# SCO5275, ATP/GTP binding protein in Streptomyces coelicolor

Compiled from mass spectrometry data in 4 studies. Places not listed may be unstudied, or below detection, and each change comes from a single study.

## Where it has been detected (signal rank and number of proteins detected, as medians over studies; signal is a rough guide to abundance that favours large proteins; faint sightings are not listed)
  cultured cells: rank 510 of 1900 (4 studies, 230 to 970)

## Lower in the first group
  strain 2H1A vs wild type — Streptomyces coelicolor colonies grown on SFM agar — 2.4x (n=3)
  strain 2H1I vs wild type — Streptomyces coelicolor colonies grown on SFM agar — 3.1x (n=3)
  strain 8H1B vs wild type — Streptomyces coelicolor colonies grown on SFM agar — 2.1x (n=3)
  strain 9H1A vs wild type — Streptomyces coelicolor colonies grown on SFM agar — 3.9x (n=3)
  strain 9H1B vs wild type — Streptomyces coelicolor colonies grown on SFM agar — 2x (n=3)